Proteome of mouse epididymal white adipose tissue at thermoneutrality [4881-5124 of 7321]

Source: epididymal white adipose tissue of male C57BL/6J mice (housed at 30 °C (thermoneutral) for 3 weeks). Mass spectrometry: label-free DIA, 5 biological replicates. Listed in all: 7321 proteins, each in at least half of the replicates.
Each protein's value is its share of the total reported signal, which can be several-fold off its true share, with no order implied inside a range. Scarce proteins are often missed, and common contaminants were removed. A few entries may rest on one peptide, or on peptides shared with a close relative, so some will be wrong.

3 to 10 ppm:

| gene name | accession |
| --- | --- |
| Abhd17b | Q7M759 |
| Accs | A2AIG8 |
| Acot8 | P58137 |
| Adamts5 | Q9R001 |
| Adck1 | Q9D0L4 |
| Adgrl2 | Q8JZZ7 |
| Afg3l1 | Q920A7 |
| Agap3 | Q8VHH5 |
| Akap13 | E9Q394 |
| Aktip | Q64362 |
| Amph | Q7TQF7 |
| Ank3/Ank2 | G5E8K5 |
| Ap1g2 | O88512 |
| Arglu1 | Q3UL36 |
| Arid1b | E9Q4N7 |
| Arl6 | O88848 |
| Armh3 | Q6PD19 |
| Armt1 | A6H630 |
| Ash2l | Q91X20 |
| Atp11a | P98197 |
| Atp2a3/Atp2a1 | Q64518 |
| Avl9 | Q80U56 |
| Basp1 | Q91XV3 |
| Bclaf1 | Q8K019 |
| Bloc1s3 | Q5U5M8 |
| C9orf72 | Q6DFW0 |
| Cadm3 | Q99N28 |
| Cars2 | Q8BYM8 |
| Ccdc167 | Q9D162 |
| Cdc26 | Q99JP4 |
| Cdc40 | Q9DC48 |
| Cdc5l | Q6A068 |
| Cdk2ap1 | O35207 |
| Cdk6 | Q64261 |
| Cdkn1b | P46414 |
| Cdnf | Q8CC36 |
| Cep131 | Q62036 |
| Cers6 | Q8C172 |
| Chst12 | Q99LL3 |
| Ciao3 | Q7TMW6 |
| Clstn3 | Q99JH7 |
| Cmtr1 | Q9DBC3 |
| Cnnm3 | Q32NY4 |
| Cnot7 | Q60809 |
| Cog1 | Q9Z160 |
| Coq8b | Q566J8 |
| Coro6/Coro1c | Q920M5 |
| Cradd | O88843 |
| Crocc2 | F6XLV1 |
| Cryab | P23927 |
| Cstf2t | Q8C7E9 |
| Cyld | Q80TQ2 |
| Dcun1d2/Dcun1d1 | Q8BZJ7 |
| Ddx42 | Q810A7 |
| Dennd6a | Q8BH65 |
| Dhodh | O35435 |
| Dhps | Q3TXU5 |
| Dmac2l | Q9CRA7 |
| Edc3 | Q8K2D3 |
| Eef1akmt1 | Q9CY45 |
| Egln1 | Q91YE3 |
| Emb | P21995 |
| Emc9 | Q9DB76 |
| Emcn | Q9R0H2 |
| Evl | P70429 |
| Exog | Q8C163 |
| Exosc1 | Q9DAA6 |
| Extl2 | Q9ES89 |
| Extl3 | Q9WVL6 |
| Faim | Q9WUD8 |
| Fam20b | Q8VCS3 |
| Fam50a | Q9WV03 |
| Fam98a/Fam98b | Q3TJZ6 |
| Fbxo3 | Q9DC63 |
| Fdx2 | Q9CPW2 |
| Fer | P70451 |
| Fgd5 | Q80UZ0 |
| Fgr/Fyn/Yes1 | P14234 |
| Fip1l1 | Q9D824 |
| Fmnl1 | Q9JL26 |
| Fndc3b | Q6NWW9 |
| FRRS1 | Q8K385 |
| Furin | P23188 |
| Ginm1 | Q91WR6 |
| Gja1 | P23242 |
| Gla | P51569 |
| Glb1l | Q8VC60 |
| Gmeb2 | P58929 |
| Golm2 | Q6P2L7 |
| Gpc6 | Q9R087 |
| Gsdme | Q9Z2D3 |
| Hck | P08103 |
| Heatr5b | Q8C547 |
| Ifit1 | Q64282 |
| Ift20 | Q61025 |
| Immp2l | Q8BPT6 |
| Isy1 | Q69ZQ2 |
| Itgb1bp1 | O35671 |
| Kct2 | Q8K201 |
| Kdm5a | Q3UXZ9 |
| Kif1b | Q60575 |
| Kifap3 | P70188 |
| Klhl22 | Q99JN2 |
| Kmo | Q91WN4 |
| Kti12 | Q9D1R2 |
| Kynu | Q9CXF0 |
| Lama1 | P19137 |
| Ldlr | P35951 |
| Lemd2 | Q6DVA0 |
| Lhfpl2 | Q8BGA2 |
| Lipt2 | Q9D009 |
| Lpar6 | Q8BMC0 |
| Lsm14a | Q8K2F8 |
| Mapk11 | Q9WUI1 |
| Matn2 | O08746 |
| Meak7 | Q8K0P3 |
| Mest | Q07646 |
| Mettl16 | Q9CQG2 |
| Mfsd3 | Q5U419 |
| Mgrn1 | Q9D074 |
| Mill2 | Q8HWE5 |
| Mindy2 | Q6PDI6 |
| Mre11 | Q61216 |
| Mrpl14 | Q9D1I6 |
| Mrpl21 | Q9D1N9 |
| Mrpl28 | Q9D1B9 |
| Mrpl42 | Q9CPV3 |
| Mrpl58 | Q8R035 |
| Mrps17 | Q9CQE3 |
| Mrps25 | Q9D125 |
| Mrps34 | Q9JIK9 |
| Mterf2 | Q8BKY8 |
| Myo1f | P70248 |
| Myo1g | Q5SUA5 |
| Naa20 | P61600 |
| Ncam1 | P13595 |
| Ncoa1 | P70365 |
| Nfyb | P63139 |
| Ngp | O08692 |
| Npm3 | Q9CPP0 |
| Npr1 | P18293 |
| Nsd3 | Q6P2L6 |
| Ntaq1 | Q80WB5 |
| Ntpcr | Q9CQA9 |
| Oma1 | Q9D8H7 |
| P10404 | P10404 |
| P18524 | P18524 |
| P2rx7 | Q9Z1M0 |
| Parl | Q5XJY4 |
| Pcm1 | Q9R0L6 |
| Pcp4l1 | Q6W8Q3 |
| Pdcd2 | P46718 |
| Pdrg1 | P59048 |
| Pex1 | Q5BL07 |
| Pex26 | Q8BGI5 |
| Phc3 | Q8CHP6 |
| Plpp6 | Q9D4F2 |
| Pold2 | O35654 |
| Polr2m | Q6P6I6 |
| Ppfia3 | P60469 |
| Ppil4 | Q9CXG3 |
| Ppm1k | Q8BXN7 |
| Ppp4r2 | Q0VGB7 |
| Prkcb | P68404 |
| Prkg1 | P0C605 |
| Prpf39 | Q8K2Z2 |
| Pum2/Pum1 | Q80U58 |
| Pus1 | Q9WU56 |
| Pus7 | Q91VU7 |
| Pwp1 | Q99LL5 |
| Qrich1 | Q3UA37 |
| Rab30 | Q923S9 |
| Ramac | Q9CQY2 |
| Rars2 | Q3U186 |
| Rasgrp2 | Q9QUG9 |
| Raver1 | Q9CW46 |
| Rfc2 | Q9WUK4 |
| Rhbdd2 | Q8VEK2 |
| Ring1/Rnf2 | O35730 |
| Riox2 | Q8CD15 |
| Rnf141 | Q99MB7 |
| Robo4 | Q8C310 |
| Rprd1a/Rprd1b | Q8VDS4 |
| Rps6kb2 | Q9Z1M4 |
| Rsl1d1 | Q8BVY0 |
| Rtn4rl2 | Q7M6Z0 |
| Rufy3 | Q9D394 |
| Sec61a2 | Q9JLR1 |
| Sh2b1 | Q91ZM2 |
| Sh2b2 | Q9JID9 |
| Sh3bp1 | P55194 |
| Shoc2 | O88520 |
| Slain2 | Q8CI08 |
| Slc27a2 | O35488 |
| Slc41a3 | Q921R8 |
| Slc7a5 | Q9Z127 |
| Smarcc2 | Q6PDG5 |
| Smpd3 | Q9JJY3 |
| Smug1 | Q6P5C5 |
| Smyd2 | Q8R5A0 |
| Snx15 | Q91WE1 |
| Srr | Q9QZX7 |
| Srsf4 | Q8VE97 |
| Stk16 | O88697 |
| Stk25 | Q9Z2W1 |
| Stk38l/Stk38 | Q7TSE6 |
| Stxbp5 | Q8K400 |
| Svep1 | A2AVA0 |
| Sympk | Q80X82 |
| Synj1 | Q8CHC4 |
| Szrd1 | Q6NXN1 |
| Tab1 | Q8CF89 |
| Tbk1 | Q9WUN2 |
| Tbxas1 | P36423 |
| Tep1 | P97499 |
| Tes | P47226 |
| Tgfbrap1 | Q3UR70 |
| Thoc1 | Q8R3N6 |
| Timm10b | Q9WV96 |
| Tm9sf1 | Q9DBU0 |
| Tmbim1 | Q8BJZ3 |
| Tmem106b | Q80X71 |
| Tmem186 | Q9CR76 |
| Tmem45b | Q8VCZ2 |
| Tmem63a | Q91YT8 |
| Tmem88 | Q9D0N8 |
| Top3b | Q9Z321 |
| Tsc22d4 | Q9EQN3 |
| Ttc36 | Q8VBW8 |
| Ube2q1 | Q7TSS2 |
| Ubl7 | Q91W67 |
| Uqcc2 | Q9CQY6 |
| Vmac | Q8BP01 |
| Vps8 | Q0P5W1 |
| Wars2 | Q9CYK1 |
| Wdr18 | Q4VBE8 |
| Wtip/Ajuba/Limd1 | Q7TQJ8 |
| Wwtr1 | Q9EPK5 |
| Xiap | Q60989 |
| Xrn1 | P97789 |
| Yme1l1 | O88967 |
| Zbtb14 | Q08376 |
| Zc3h15 | Q3TIV5 |
| Zeb2 | Q9R0G7 |